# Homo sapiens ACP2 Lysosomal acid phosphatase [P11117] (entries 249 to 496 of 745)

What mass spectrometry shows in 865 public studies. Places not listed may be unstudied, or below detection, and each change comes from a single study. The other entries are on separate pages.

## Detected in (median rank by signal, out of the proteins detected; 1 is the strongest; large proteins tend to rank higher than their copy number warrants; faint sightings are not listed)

* COR-L24 cells	#3000 of 8500 (1 study)
* KMS-34 cells	#2200 of 4700 (1 study)
* meninges	#1800 of 3100 (1 study)
* SGBS preadipocytes	#1700 of 2600 (1 study)
* blood platelets	#2100 of 4100 (1 study)
* keratinocytes	#2100 of 4100 (4 studies, 1500 to 2600)
* lung tumor	#2700 of 6600 (3 studies, 2600 to 2800)
* brainstem	#2100 of 4000 (1 study)
* thrombus	#1600 of 2300 (1 study)
* BJ-5ta cells	#2700 of 6400 (1 study)
* NB1 cells	#3100 of 8300 (2 studies, 2800 to 3300)
* stem cell-derived cardiomyocyte aggregates	#2100 of 4000 (1 study)
* blood neutrophils	#2200 of 4300 (5 studies, 2000 to 2400)
* monocyte-derived mature dendritic cells (Homo sapiens with Human alphaherpesvirus 1)	#2100 of 3900 (1 study)
* olfactory neuroepithelial cells	#1800 of 2900 (1 study)
* T47D cells	#2400 of 5200 (6 studies, 1700 to 3000)
* HMC3 cells	#3000 of 8100 (2 studies, 880 to 5200)
* SH-SY5Y cells	#2900 of 7500 (11 studies, middle half 2500 to 4000)
* UPMM3 cells	#1900 of 3200 (1 study)
* VCaP cells	#2700 of 6300 (2 studies, 2300 to 3100)
* prostate cancer organoids	#2900 of 7100 (1 study)
* MKL-1 cells (Homo sapiens with Merkel cell polyomavirus)	#2100 of 3900 (1 study)
* left ventricle	#2700 of 6200 (3 studies, 1300 to 3000)
* Ishikawa cells	#2500 of 5400 (2 studies)
* WI-38 cells	#1700 of 2500 (1 study)
* olfactory mucosa	#2000 of 3300 (1 study)
* pheochromocytoma cells	#2100 of 3600 (1 study)
* osteoblasts	#2900 of 7100 (1 study)
* monocytes	#1800 of 2800 (1 study)
* TEX cells	#2800 of 6800 (1 study)
* mesangial cells	#2900 of 6800 (1 study)
* MM.1S cells	#2900 of 6800 (5 studies, 2200 to 3900)
* olfactory bulb	#2000 of 3300 (1 study)
* SW620 cells	#2900 of 6800 (3 studies, 2200 to 3100)
* A549-hACE2 cells (Homo sapiens with Severe acute respiratory syndrome coronavirus 2)	#2800 of 6700 (1 study)
* pluripotent stem cells	#2600 of 5600 (1 study)
* skeletal muscle myotubes	#2000 of 3400 (2 studies, 1800 to 2300)
* dermal lymphatic endothelial cells	#2400 of 4600 (1 study)
* MFM223 and MDA-MB-231 cells	#2900 of 6900 (1 study)
* craniopharyngioma	#2100 of 3600 (1 study)
* induced pluripotent stem cells	#3100 of 7800 (14 studies, middle half 2500 to 4000)
* MCF-7 cells	#2800 of 6500 (18 studies, middle half 2400 to 3500)
* C3A cells	#2100 of 3400 (1 study)
* AGS cells	#2600 of 5300 (3 studies, 2200 to 2800)
* prostate tumor orthograft (Homo sapiens with Mus musculus)	#1900 of 3000 (1 study)
* Huh7 cells (Homo sapiens with Severe acute respiratory syndrome coronavirus 2)	#3100 of 7600 (1 study)
* MAST109 cells	#3300 of 8700 (1 study)
* pluripotent stem cell-derived neurons	#2300 of 4100 (1 study)
* bone marrow stromal stem cells	#2200 of 3700 (1 study)
* amniotic fluid cells	#1900 of 2700 (1 study)
* colon goblet cells	#2900 of 6800 (1 study)
* OVSAHO cells	#2500 of 5000 (1 study)
* prostate cancer cells	#3500 of 9600 (1 study)
* cytotrophoblast progenitor cells	#1900 of 2900 (1 study)
* HK-2 cells	#2400 of 4600 (2 studies, 2100 to 2800)
* RD cells	#3200 of 7700 (2 studies, 2500 to 3800)
* U251 cells	#2700 of 5400 (3 studies, 1500 to 2800)
* CD8+ T cells	#1900 of 2900 (1 study)
* frontal cortex	#2700 of 5500 (2 studies, 1900 to 3500)
* BT-20 cells	#2800 of 6000 (2 studies, 1800 to 3800)
* temporal cortex	#2500 of 4800 (2 studies, 2200 to 2900)
* pancreatic stellate cells	#2400 of 4200 (1 study)
* HepG2 cells	#3100 of 7000 (16 studies, middle half 2700 to 3500)
* U2OS cells	#3100 of 7100 (8 studies, middle half 2800 to 3200)
* differentiated neural progenitor cells	#2800 of 5900 (1 study)
* cervical squamous cell carcinoma cells	#2900 of 6300 (1 study)
* CuFi-5 cells	#2200 of 3700 (1 study)
* monocyte-derived mature dendritic cells	#2300 of 3900 (1 study)
* LS174T cells	#2900 of 6000 (1 study)
* HepAD38 cells	#2400 of 4400 (1 study)
* JJN-3 cells	#3400 of 8400 (1 study)
* BLM cells	#3300 of 7700 (1 study)
* OCI-AML3 cells	#2000 of 2900 (1 study)
* UPMM2 cells	#2100 of 3000 (1 study)
* CD4+ CAR-T cells	#2700 of 5100 (1 study)
* KM12SM cells	#3100 of 6700 (1 study)
* T24 cells	#3300 of 7700 (2 studies, 3200 to 3400)
* Caco-2 cells (Homo sapiens with Severe acute respiratory syndrome coronavirus 2)	#3000 of 6100 (2 studies, 2600 to 3300)
* mature monocyte-derived dendritic cells (Homo sapiens with human herpesvirus 2)	#2400 of 3800 (1 study)
* DU145 cells	#3000 of 6200 (2 studies, 2700 to 3300)
* PC-3 cells	#3200 of 7200 (6 studies, 2400 to 5200)
* placental villi (Homo sapiens with Zika virus)	#2200 of 3200 (1 study)
* BT-474 cells	#2900 of 5800 (4 studies, 2500 to 4500)
* OPM-2 cells	#3400 of 8100 (1 study)
* A431 cells	#3400 of 8000 (2 studies, 2900 to 4000)
* CD4+ T cells	#3400 of 7700 (2 studies, 2300 to 4500)
* mature monocyte-derived dendritic cells (Homo sapiens with human herpesvirus 1)	#2400 of 3800 (1 study)
* hippocampal graft (Homo sapiens with Mus musculus)	#3400 of 7600 (1 study)
* H441 cells	#3300 of 7600 (3 studies, 2100 to 4800)
* interventricular septum	#2800 of 5400 (1 study)
* vertebra	#2900 of 5700 (1 study)
* DLD-1 cells	#3700 of 9300 (2 studies, 3200 to 4200)
* BT-549 cells	#3200 of 7000 (3 studies, 2800 to 4500)
* breast tumor	#2600 of 4400 (6 studies, 1800 to 2800)
* CHME3 cells	#2400 of 3800 (1 study)
* KCNR cells	#3600 of 8700 (1 study)
* kidney tubulointerstitium	#3200 of 6800 (1 study)
* Flp-In 293 cells	#3400 of 7700 (1 study)
* peripheral blood mononuclear cells	#3000 of 6100 (4 studies, 2700 to 3600)
* HT-29 cells	#3700 of 9100 (3 studies, 3000 to 4100)
* A549 cells (Homo sapiens with Influenza A virus)	#3600 of 8600 (1 study)
* Calu-3 cells	#3400 of 7400 (2 studies, 2900 to 3800)
* NIH:OVCAR-3 cells	#2800 of 4900 (1 study)
* A375 cells	#3100 of 6200 (10 studies, middle half 2800 to 3400)
* SK-MEL-2 cells	#3200 of 6600 (1 study)
* A375R cells	#3000 of 5600 (1 study)
* HGEK-16 gingival keratinocytes (Homo sapiens with Aggregatibacter actinomycetemcomitans)	#2300 of 3300 (1 study)
* synovial membrane	#3300 of 7000 (1 study)
* patient-derived glioblastoma cells	#2500 of 4100 (1 study)
* Tig120 fibroblasts	#2300 of 3500 (1 study)
* THP-1 macrophages (Homo sapiens with Vaccinia virus)	#3400 of 7200 (1 study)
* dermal microvascular endothelial cells	#3200 of 6700 (2 studies, 2800 to 3700)
* ovarian clear cell carcinoma cells	#3100 of 6100 (1 study)
* SUM159PT cells	#3000 of 5600 (4 studies, 2700 to 3400)
* Calu-3 cells (Homo sapiens with Severe acute respiratory syndrome coronavirus 2)	#3400 of 7500 (2 studies, 2900 to 4000)
* KGN cells	#2700 of 4600 (2 studies, 2300 to 3100)
* colon organoids	#3300 of 6800 (1 study)
* iPSC-derived neuronal cells	#3500 of 7600 (1 study)
* right atrial appendage	#2500 of 3900 (1 study)
* bone marrow mesenchymal stem cells	#3000 of 5500 (2 studies, 2600 to 3300)
* heart	#2700 of 4300 (2 studies, 2600 to 2700)
* SW480 cells	#3400 of 6900 (7 studies, 2900 to 4700)
* Jurkat cells	#3400 of 7200 (6 studies, 2800 to 4400)
* RPE1 cells	#2700 of 4600 (3 studies, 1700 to 2800)
* HEK293 cells	#3400 of 7200 (23 studies, middle half 3100 to 4200)
* IGROV1 cells	#2900 of 5200 (1 study)
* EA.hy926 cells	#3600 of 7900 (2 studies, 3100 to 4100)
* NCI-H292 cells	#3100 of 6000 (1 study)
* 1BR3-hTERT cells	#3500 of 7400 (1 study)
* colon	#2700 of 4400 (5 studies, 710 to 3500)
* mature monocyte-derived dendritic cells	#2500 of 3800 (1 study)
* coronary artery endothelial cells	#2800 of 4700 (3 studies, 1400 to 3100)
* cultured cancer cells	#3700 of 8300 (1 study)
* colon mucosa	#2800 of 4600 (2 studies, 2200 to 3400)
* HAP1 cells	#3500 of 7100 (9 studies, middle half 3000 to 4300)
* embryonic stem cells	#3500 of 7100 (6 studies, 2000 to 4800)
* K562 cells	#3600 of 7500 (8 studies, middle half 3000 to 4700)
* T cells	#3000 of 5100 (1 study)
* aortic valve	#2600 of 3800 (1 study)
* C-28/I2 cells	#2600 of 3800 (1 study)
* HFFF-TERT fibroblasts (Homo sapiens with Human betaherpesvirus 5)	#3500 of 7000 (2 studies, 3000 to 3900)
* SK-MEL-147 cells	#3700 of 8000 (1 study)
* MCF10A cells	#3500 of 7200 (5 studies, 3100 to 4000)
* HPNE cells	#2900 of 4900 (1 study)
* Panc-1 cells	#3400 of 6600 (5 studies, 2300 to 4000)
* MDA-MB-468 cells	#3300 of 6200 (4 studies, 1800 to 4100)
* MV4-11 cells	#3600 of 7400 (3 studies, 2900 to 4900)
* A549 cells	#3500 of 7100 (18 studies, middle half 2100 to 4200)
* urinary bladder	#2900 of 4600 (1 study)
* DAOY cells	#3300 of 5900 (2 studies, 3200 to 3400)
* T-REx-293 cells	#4000 of 8900 (1 study)
* MDA-MB-231-LM2 cells	#3200 of 5600 (1 study)
* peripheral blood AML blasts	#3200 of 5500 (1 study)
* tonsil	#3000 of 5000 (1 study)
* MIA PaCa-2 cells	#3400 of 6400 (4 studies, 3100 to 3800)
* NCI-H1975 cells	#3800 of 7900 (1 study)
* NCI-H1568 cells	#3600 of 7200 (1 study)
* PSN1 cells	#4000 of 8900 (1 study)
* mammary epithelial and breast cancer cell lines	#2800 of 4300 (1 study)
* dental pulp stem cells	#2800 of 4400 (1 study)
* HEK293T cells	#3400 of 6300 (28 studies, middle half 2700 to 3900)
* organotypic epidermis	#3500 of 6700 (1 study)
* H4 cells	#3100 of 5100 (1 study)
* MDA-MB-231 cells	#3300 of 5700 (21 studies, middle half 2700 to 3400)
* EGI-1 cells	#3300 of 5800 (1 study)
* entorhinal cortex	#3000 of 4800 (1 study)
* bronchial epithelial cells	#3000 of 4600 (2 studies, 2400 to 3500)
* SK-N-BE(2) cells (Homo sapiens with Human alphaherpesvirus 3)	#3300 of 5600 (1 study)
* HFFF2 cells	#3600 of 6700 (1 study)
* iPSC-derived myoblasts	#3300 of 5700 (1 study)
* luminal progenitor cells	#3300 of 5800 (1 study)
* WaGa cells (Homo sapiens with Merkel cell polyomavirus)	#2800 of 4200 (1 study)
* SW1463 cells	#4100 of 8600 (1 study)
* bladder cancer cell lines	#3100 of 4900 (1 study)
* HEL cells	#3300 of 5500 (1 study)
* HPAF-II cells	#3100 of 4900 (1 study)
* Ramos cells	#3600 of 6600 (1 study)
* SK-OV-3 cells	#3100 of 4900 (2 studies, 2900 to 3300)
* HCC1937 cells	#2800 of 4100 (1 study)
* 293T cells (Homo sapiens with Severe acute respiratory syndrome coronavirus 2)	#3900 of 7600 (1 study)
* 293T cells	#3900 of 7600 (1 study)
* HLE-B3 cells	#3000 of 4600 (1 study)
* GP2d cells	#3700 of 6700 (1 study)
* MelJuSo cells	#3600 of 6700 (1 study)
* Hep3B2.1-7 cells	#3600 of 6600 (1 study)
* AC16 cells	#3600 of 6500 (2 studies, 3100 to 4100)
* bronchial epithelial cells (Homo sapiens with Severe acute respiratory syndrome-related coronavirus)	#3300 of 5400 (1 study)
* THP-1 cells	#3100 of 4800 (5 studies, 2400 to 4000)
* GAMG cells	#3700 of 7000 (2 studies, 3400 to 4100)
* GSC456 glioblastoma stem cells	#3800 of 7000 (1 study)
* RKO cells	#3900 of 7300 (2 studies, 3800 to 3900)
* gastric cancer cell lines	#3900 of 7500 (1 study)
* Kasumi-1 cells	#3000 of 4500 (1 study)
* HEK293T cells (Homo sapiens with Severe acute respiratory syndrome coronavirus 2)	#3300 of 5200 (1 study)
* HFFF2 cells (Homo sapiens with Human betaherpesvirus 5)	#3700 of 6800 (1 study)
* HCT116 cells	#4100 of 7800 (9 studies, middle half 3600 to 4800)
* 22Rv1 cells	#3400 of 5600 (6 studies, 2800 to 4100)
* intestinal epithelial cell monolayers	#3400 of 5500 (1 study)
* leukemic stem/progenitor cells	#4100 of 7800 (1 study)
* 2-cell embryo	#3600 of 6100 (1 study)
* peripheral blood leukemia cells	#3500 of 5600 (3 studies, 3300 to 4000)
* white matter	#3900 of 6900 (1 study)
* osteosarcoma cells	#3900 of 7100 (1 study)
* KM12 cells	#3800 of 6700 (1 study)
* lung microvascular endothelial cells	#3200 of 4600 (1 study)
* enteroids	#3700 of 6300 (1 study)
* Hs 578T cells	#3500 of 5600 (2 studies, 3300 to 3700)
* giant cell tumor of bone cells	#4000 of 7000 (1 study)
* DKFZ-BT40 cells	#3600 of 5600 (1 study)
* A549 cells (Homo sapiens with Human adenovirus C serotype 5)	#3500 of 5600 (1 study)
* colorectal cancer organoids	#3800 of 6400 (1 study)
* SK-MEL-28 cells	#4900 of 11000 (1 study)
* Capan-2 cells	#3300 of 4900 (1 study)
* mammary xenograft tumor (Homo sapiens with Mus musculus)	#4300 of 8100 (1 study)
* WM239A cells	#4000 of 7200 (1 study)
* skin organoid epidermis	#4000 of 7100 (1 study)
* foreskin fibroblasts	#3400 of 5100 (2 studies, 1900 to 4900)
* SK-N-BE(2)-C cells	#3300 of 4700 (1 study)
* hippocampus	#3500 of 5300 (1 study)
* trophectoderm-like cells	#4500 of 8600 (1 study)
* MD55A3 cells	#4300 of 7700 (1 study)
* tumor	#3900 of 6200 (1 study)
* prefrontal cortex	#4500 of 8500 (1 study)
* PNT1A cells	#3600 of 5300 (1 study)
* OV81.2 cells	#4200 of 7200 (1 study)
* HaCaT cells	#4700 of 9000 (2 studies, 4300 to 5200)
* bronchial epithelial cells (Homo sapiens with Severe acute respiratory syndrome coronavirus 2)	#3700 of 5400 (1 study)
* Merkel cell carcinoma xenograft tumor (Homo sapiens with Mus musculus)	#5200 of 11000 (1 study)
* HT-1080 cells	#4600 of 8500 (2 studies, 3900 to 5400)
* UM-UC-3 cells	#3600 of 5200 (1 study)
* U937 cells	#4300 of 7300 (1 study)
* LM2 cells	#4400 of 7400 (1 study)
* MEL202 R625G-DEG cells	#4500 of 7900 (1 study)
* fibroblasts (Homo sapiens with Murine respirovirus)	#4400 of 7300 (1 study)
* LS1034 cells	#4600 of 7900 (1 study)
* KBM-7 cells	#4500 of 7500 (1 study)
* A-498 cells	#4500 of 7400 (1 study)
* germinal vesicle oocytes	#4000 of 6000 (1 study)
* LX-2 cells	#4500 of 7300 (2 studies, 4000 to 4900)
* KYSE-270 cells	#4700 of 8300 (1 study)
* RC-K8 cells	#4600 of 7800 (1 study)
* lymphoma cell lines	#5000 of 9100 (1 study)
* A549-ACE2 cells	#4200 of 6300 (1 study)
* LPS141 cells	#4300 of 6600 (1 study)
* fibroblasts (Homo sapiens with human cytomegalovirus)	#4300 of 6600 (1 study)
* NCI-H2030 cells	#4300 of 6200 (1 study)
* EBC-1 cells	#4500 of 7100 (1 study)
* CD34+ hematopoietic stem/progenitor cells	#4500 of 7000 (1 study)